At2g44525 – NADH dehydrogenase [ubiquinone] 1 alpha subcomplex assembly factor 3 in Arabidopsis thaliana

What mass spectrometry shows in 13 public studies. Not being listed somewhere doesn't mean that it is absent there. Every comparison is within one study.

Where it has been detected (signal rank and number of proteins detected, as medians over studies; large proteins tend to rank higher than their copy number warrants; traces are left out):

• seedling; rank 2100 of 6100 (5 studies, 420 to 3500)
• cultured cells; rank 2300 of 5100 (2 studies, 1500 to 3100)
• cell suspension culture; rank 2400 of 4800 (1 study)
• dry seed; rank 1900 of 2800 (1 study)
• seed; rank 3400 of 7800 (1 study)
• whole plant; rank 4000 of 8400 (2 studies, 4000 to 4100)

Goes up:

• leaves of mature rosette of Arabidopsis thaliana; ciaf1-1 mutant vs wild type Col-0: 1.3× (n=2)
• Arabidopsis thaliana Col-0 plants; nitrogen starvation vs control with nitrogen: 3× (n=4)
• Arabidopsis thaliana plants; nitrogen starvation vs control with nitrogen, in atg7 knockout: 1.8× (n=4)